Volume-regulated anion channel subunit LRRC8B (Lrrc8b), Mus musculus

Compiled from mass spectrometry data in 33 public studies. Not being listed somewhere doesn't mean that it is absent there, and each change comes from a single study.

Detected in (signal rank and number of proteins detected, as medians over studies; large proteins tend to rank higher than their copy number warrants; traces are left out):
  corpus callosum: #2300 of 4500 (1 study)
  dentate gyrus: #2400 of 4700 (1 study)
  cortical neurons: #3500 of 8600 (1 study)
  kidney: #4100 of 9400 (2 studies, 2000 to 6100)
  hippocampal neurons: #3700 of 8000 (1 study)
  hippocampus: #3300 of 6000 (7 studies, 2300 to 4300)
  prefrontal cortex: #3500 of 6300 (2 studies, 2900 to 4100)
  thalamus: #4300 of 8800 (1 study)
  striatum: #4100 of 7800 (3 studies, 3100 to 4700)
  cerebral cortex: #3600 of 5800 (4 studies, 2500 to 4100)
  retina: #4100 of 7300 (1 study)
  primary neurons: #4800 of 9200 (1 study)
  brain: #4300 of 6900 (6 studies, 2800 to 5100)
  glomeruli: #6700 of 9700 (1 study)
  liver: #7000 of 11000 (1 study)

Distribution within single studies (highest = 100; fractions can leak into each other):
  brain 100, kidney 46, liver 30
  fractions of neural stem cells: cytosol 100, whole 54, nucleus 27

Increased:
  zileuton vs vehicle gel, both with imiquimod [back skin of adult mice]: 2.3× (n=6)
  cligosiban vs vehicle gel, both with imiquimod [back skin of adult mice]: 1.7× (n=6)
  anti-IL-17RA antibody vs vehicle gel, both with imiquimod [back skin of adult mice]: 1.8× (n=6)

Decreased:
  Ndufs4 knockout vs non-targeting control [allograft tumors of mouse melanoma cells grown in C57BL/6 mice]: 1.6× (n=4)

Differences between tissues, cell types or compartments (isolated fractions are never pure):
  kidney vs brain [Mus musculus]: 2.2× lower (n=2)
  liver vs brain [Mus musculus]: 3.4× lower (n=2)
  nucleus vs cytosol [mouse neural stem cells]: 3.5× lower (n=4)